## Metabolites identified in portal vein blood of LDLR-knockout mice fed a high-fat diet

Blood was drawn from the portal vein, which carries blood from the intestine to the liver, in mice lacking the low-density lipoprotein receptor (LDLR). These mice develop high cholesterol and atherosclerosis, especially on a high-fat diet. The animals were kept either in normal air or under intermittent hypoxia, a model of obstructive sleep apnea, for several weeks. Small molecules were profiled by untargeted reversed-phase LC-MS/MS in positive ion mode and named by matching fragment spectra to reference libraries.

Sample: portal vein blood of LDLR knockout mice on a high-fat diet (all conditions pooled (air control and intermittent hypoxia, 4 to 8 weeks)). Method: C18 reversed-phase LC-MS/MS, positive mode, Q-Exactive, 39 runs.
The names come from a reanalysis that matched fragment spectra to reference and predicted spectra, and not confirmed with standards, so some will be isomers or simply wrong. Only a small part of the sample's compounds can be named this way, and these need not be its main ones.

metabolite	runs_found_in
Methionine	39/39
N-Acetyltryptophan	39/39
N6,N6,N6-Trimethyllysine	39/39
Phenylacetylglycine	37/39
Arginine	36/39
Tyrosine	36/39
N-Acetylphenylalanine	32/39
Ergothioneine	31/39
Glutamine	30/39
Indolelactic acid	30/39
Histidine	24/39
IMP	21/39
Choline	12/39
Glutamic acid	7/39
Kynurenine	7/39
N-Acetylmethionine	7/39
Cholic acid	5/39
CAR 2:0	2/39
Glu-Tyr	2/39

Because portal blood comes straight from the gut, several of the identified compounds come from gut microbes or the diet. These include phenylacetylglycine and indolelactic acid, along with ergothioneine, which animals obtain only from food. The primary bile acid cholic acid is made by the liver and reaches portal blood by reabsorption from the intestine. Most of the remaining identifications are common amino acids and their acetylated or methylated derivatives.